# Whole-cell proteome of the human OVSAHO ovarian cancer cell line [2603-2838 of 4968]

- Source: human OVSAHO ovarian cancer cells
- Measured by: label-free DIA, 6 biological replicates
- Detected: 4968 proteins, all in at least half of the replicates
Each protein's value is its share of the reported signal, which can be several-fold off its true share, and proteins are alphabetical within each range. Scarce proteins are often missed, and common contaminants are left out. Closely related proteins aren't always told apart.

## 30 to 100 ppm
gene,protein
ACAP2,"Arf-GAP with coiled-coil, ANK repeat and PH domain-containing protein 2"
ACOT8,Acyl-coenzyme A thioesterase 8
ACSL1,Long-chain-fatty-acid--CoA ligase 1
ADAM10,Disintegrin and metalloproteinase domain-containing protein 10
ADD1,Alpha-adducin
AFAP1,Actin filament-associated protein 1
AK6,Adenylate kinase isoenzyme 6
AKT1,RAC-alpha serine/threonine-protein kinase
ANK1,Ankyrin-1
AQR,RNA helicase aquarius
ARGLU1,Arginine and glutamate-rich protein 1
ARHGEF5,Rho guanine nucleotide exchange factor 5
ARMC1,Armadillo repeat-containing protein 1
ASAH1,Acid ceramidase
ASH2L,Set1/Ash2 histone methyltransferase complex subunit ASH2
ASPH,Aspartyl/asparaginyl beta-hydroxylase
B4GALT1,"Beta-1,4-galactosyltransferase 1"
BAG3,BAG family molecular chaperone regulator 3
BAIAP2L1,BAR/IMD domain-containing adapter protein 2-like 1
BCKDHB,"2-oxoisovalerate dehydrogenase subunit beta, mitochondrial"
BCS1L,Mitochondrial chaperone BCS1
BLVRB,Flavin reductase (NADPH)
BRAT1,Integrator complex assembly factor BRAT1
BRCC3,Lys-63-specific deubiquitinase BRCC36
BUD23,18S rRNA (guanine-N(7))-methyltransferase
C12orf57,Protein C10
CDC16,Cell division cycle protein 16 homolog
CDKN2AIPNL,CDKN2AIP N-terminal-like protein
CDKN2C,Cyclin-dependent kinase 4 inhibitor C
CERS2,Ceramide synthase 2
CHMP4A,Charged multivesicular body protein 4a
CHRAC1,Chromatin accessibility complex protein 1
CKMT1A,"Creatine kinase U-type, mitochondrial"
CLP1,Polyribonucleotide 5'-hydroxyl-kinase Clp1
CMAS,N-acylneuraminate cytidylyltransferase
COL9A2,Collagen alpha-2(IX) chain
COMMD4,COMM domain-containing protein 4
COPS7B,COP9 signalosome complex subunit 7b
COQ8A,"Atypical kinase COQ8A, mitochondrial"
COX20,"Cytochrome c oxidase assembly protein COX20, mitochondrial"
CSNK1D,Casein kinase I isoform delta
CSRP2,Cysteine and glycine-rich protein 2
CUL4A,Cullin-4A
CWC15,Spliceosome-associated protein CWC15 homolog
CYB5A,Cytochrome b5
DCUN1D1,DCN1-like protein 1
DDRGK1,DDRGK domain-containing protein 1
DHCR24,Delta(24)-sterol reductase
DHX33,ATP-dependent RNA helicase DHX33
DNASE2,Deoxyribonuclease-2-alpha
DPH5,Diphthine methyl ester synthase
DPM3,Dolichol-phosphate mannosyltransferase subunit 3
DUSP12,Dual specificity protein phosphatase 12
EEFSEC,Selenocysteine-specific elongation factor
EI24,Etoposide-induced protein 2.4 homolog
EIF1,Eukaryotic translation initiation factor 1
ELMOD2,ELMO domain-containing protein 2
ELP1,Elongator complex protein 1
ENO2,Gamma-enolase
ENOPH1,Enolase-phosphatase E1
ERI3,ERI1 exoribonuclease 3
EXOC7,Exocyst complex component 7
EXOC8,Exocyst complex component 8
EXOSC2,Exosome complex component RRP4
FAM50A,Protein FAM50A
FBXO7,F-box only protein 7
FLYWCH2,FLYWCH family member 2
FNBP1,Formin-binding protein 1
FTSJ1,tRNA (cytidine(32)/guanosine(34)-2'-O)-methyltransferase
GADD45GIP1,Large ribosomal subunit protein mL64
GATAD2B,Transcriptional repressor p66-beta
GCLC,Glutamate--cysteine ligase catalytic subunit
GET4,Golgi to ER traffic protein 4 homolog
GMPR2,GMP reductase 2
GOLGA5,Golgin subfamily A member 5
GPKOW,G-patch domain and KOW motifs-containing protein
GSK3A,Glycogen synthase kinase-3 alpha
GSK3B,Glycogen synthase kinase-3 beta
GTF2B,Transcription initiation factor IIB
GTF2F1,General transcription factor IIF subunit 1
GTF3C2,General transcription factor 3C polypeptide 2
HIGD1A,"HIG1 domain family member 1A, mitochondrial"
HSPBP1,Hsp70-binding protein 1
ISCA1,"Iron-sulfur cluster assembly 1 homolog, mitochondrial"
IWS1,Protein IWS1 homolog
JAGN1,Protein jagunal homolog 1
KBTBD4,Kelch repeat and BTB domain-containing protein 4
KDM2A,Lysine-specific demethylase 2A
KIAA1217,Sickle tail protein homolog
KIF20A,Kinesin-like protein KIF20A
KIF2A,Kinesin-like protein KIF2A
KIF4A,Chromosome-associated kinesin KIF4A
KPNA3,Importin subunit alpha-4
LACTB,"Serine beta-lactamase-like protein LACTB, mitochondrial"
LIG1,DNA ligase 1
LIG3,DNA ligase 3
LIPA,Lysosomal acid lipase/cholesteryl ester hydrolase
LLGL2,LLGL scribble cell polarity complex component 2
LRWD1,Leucine-rich repeat and WD repeat-containing protein 1
LSM4,U6 snRNA-associated Sm-like protein LSm4
LSS,Lanosterol synthase
LUC7L3,Luc7-like protein 3
MAN2B1,Lysosomal alpha-mannosidase
MBD3,Methyl-CpG-binding domain protein 3
MCAM,Cell surface glycoprotein MUC18
MDC1,Mediator of DNA damage checkpoint protein 1
MIEF1,Mitochondrial ribosome and complex I assembly factor AltMIEF1
MINPP1,Multiple inositol polyphosphate phosphatase 1
MMGT1,ER membrane protein complex subunit 5
MOCS3,Adenylyltransferase and sulfurtransferase MOCS3
MON2,Protein MON2 homolog
MRPL20,Large ribosomal subunit protein bL20m
MRPL40,Large ribosomal subunit protein mL40
MRPL48,Large ribosomal subunit protein mL48
MRPS11,Small ribosomal subunit protein uS11m
MRPS25,Small ribosomal subunit protein mS25
MRPS34,Small ribosomal subunit protein mS34
MTA1,Metastasis-associated protein MTA1
NAA25,"N-alpha-acetyltransferase 25, NatB auxiliary subunit"
NELFB,Negative elongation factor B
NID2,Nidogen-2
NOB1,RNA-binding protein NOB1
NOP16,Nucleolar protein 16
NOP53,Ribosome biogenesis protein NOP53
NPEPL1,Probable aminopeptidase NPEPL1
NUDT16,U8 snoRNA-decapping enzyme
NUDT2,Bis(5'-nucleosyl)-tetraphosphatase [asymmetrical]
NUFIP2,FMR1-interacting protein NUFIP2
OXCT1,"Succinyl-CoA:3-ketoacid coenzyme A transferase 1, mitochondrial"
PARN,Poly(A)-specific ribonuclease PARN
PBXIP1,Pre-B-cell leukemia transcription factor-interacting protein 1
PCID2,PCI domain-containing protein 2
PDLIM5,PDZ and LIM domain protein 5
PEX11B,Peroxisomal membrane protein 11B
PEX19,Peroxisomal biogenesis factor 19
PHACTR4,Phosphatase and actin regulator 4
PHAX,Phosphorylated adapter RNA export protein
PIGT,GPI-anchor transamidase component PIGT
PIK3C3,Phosphatidylinositol 3-kinase catalytic subunit type 3
PITPNA,Phosphatidylinositol transfer protein alpha isoform
PLRG1,Pleiotropic regulator 1
PLXNB2,Plexin-B2
PML,Protein PML
POLR1B,DNA-directed RNA polymerase I subunit RPA2
PPIL4,Peptidyl-prolyl cis-trans isomerase-like 4
PPP6C,Serine/threonine-protein phosphatase 6 catalytic subunit
PRKAR1B,cAMP-dependent protein kinase type I-beta regulatory subunit
PRKAR2B,cAMP-dependent protein kinase type II-beta regulatory subunit
PSMG3,Proteasome assembly chaperone 3
PTGFRN,Prostaglandin F2 receptor negative regulator
PTGR1,Prostaglandin reductase 1
PTPRF,Receptor-type tyrosine-protein phosphatase F
PTPRG,Receptor-type tyrosine-protein phosphatase gamma
RAB12,Ras-related protein Rab-12
RAB9A,Ras-related protein Rab-9A
RABAC1,Prenylated Rab acceptor protein 1
RABEP2,Rab GTPase-binding effector protein 2
RASAL1,RasGAP-activating-like protein 1
RBBP5,Retinoblastoma-binding protein 5
RBM12B,RNA-binding protein 12B
RBM22,Pre-mRNA-splicing factor RBM22
RBM27,RNA-binding protein 27
RBMS1,"RNA-binding motif, single-stranded-interacting protein 1"
RDH11,Retinol dehydrogenase 11
RHPN2,Rhophilin-2
ROCK1,Rho-associated protein kinase 1
RPAP3,RNA polymerase II-associated protein 3
RRAGC,Ras-related GTP-binding protein C
RRAS,Ras-related protein R-Ras
RTL8C,Retrotransposon Gag-like protein 8C
RXRB,Retinoic acid receptor RXR-beta
SAP30BP,SAP30-binding protein
SDF2L1,Stromal cell-derived factor 2-like protein 1
SDF4,45 kDa calcium-binding protein
SDHC,"Succinate dehydrogenase cytochrome b560 subunit, mitochondrial"
SDSL,Serine dehydratase-like
SELENOF,Selenoprotein F
SENP3,Sentrin-specific protease 3
SH3GL1,Endophilin-A2
SHROOM1,Protein Shroom1
SLC25A33,Solute carrier family 25 member 33
SLC2A3,"Solute carrier family 2, facilitated glucose transporter member 3"
SLC30A7,Zinc transporter 7
SLC7A5,Large neutral amino acids transporter small subunit 1
SMAP1,Stromal membrane-associated protein 1
SMARCA2/SMARCA4,SWI/SNF-related matrix-associated actin-dependent regulator of chromatin subfamily A member 2
SMN1,Survival motor neuron protein
SMPD4,Sphingomyelin phosphodiesterase 4
SMYD3,Histone-lysine N-methyltransferase SMYD3
SMYD5,Protein-lysine N-trimethyltransferase SMYD5
SNAP23,Synaptosomal-associated protein 23
SNAPIN,SNARE-associated protein Snapin
SNX1,Sorting nexin-1
SNX6,Sorting nexin-6
SNX9,Sorting nexin-9
SON,Protein SON
SPAG9,C-Jun-amino-terminal kinase-interacting protein 4
SPC24,Kinetochore protein Spc24
SPIN1,Spindlin-1
SRGAP2,SLIT-ROBO Rho GTPase-activating protein 2
STAM,Signal transducing adapter molecule 1
STX10,Syntaxin-10
STX12,Syntaxin-12
STX5,Syntaxin-5
STX7,Syntaxin-7
STXBP2,Syntaxin-binding protein 2
SUPT6H,Transcription elongation factor SPT6
TAF6L,TAF6-like RNA polymerase II p300/CBP-associated factor-associated factor 65 kDa subunit 6L
TEX10,Testis-expressed protein 10
TIMP3,Metalloproteinase inhibitor 3
TLE1,Transducin-like enhancer protein 1
TMED1,Transmembrane emp24 domain-containing protein 1
TNS3,Tensin-3
TP53BP2,Apoptosis-stimulating of p53 protein 2
TUBGCP2,Gamma-tubulin complex component 2
TXLNG,Gamma-taxilin
U2AF1,Splicing factor U2AF 35 kDa subunit
UBAC2,Ubiquitin-associated domain-containing protein 2
UBQLN4,Ubiquilin-4
UBXN4,UBX domain-containing protein 4
UFM1,Ubiquitin-fold modifier 1
URI1,Unconventional prefoldin RPB5 interactor 1
USP19,Ubiquitin carboxyl-terminal hydrolase 19
UTP20,Small subunit processome component 20 homolog
UTRN,Utrophin
VIRMA,Protein virilizer homolog
VPS37A,Vacuolar protein sorting-associated protein 37A
VPS4A,Vacuolar protein sorting-associated protein 4A
WARS2,"Tryptophan--tRNA ligase, mitochondrial"
WASHC2A,WASH complex subunit 2A
WDR5,WD repeat-containing protein 5
XPNPEP3,Xaa-Pro aminopeptidase 3
YKT6,Synaptobrevin homolog YKT6
YTHDF3,YTH domain-containing family protein 3
ZMPSTE24,CAAX prenyl protease 1 homolog
ZNF326,DBIRD complex subunit ZNF326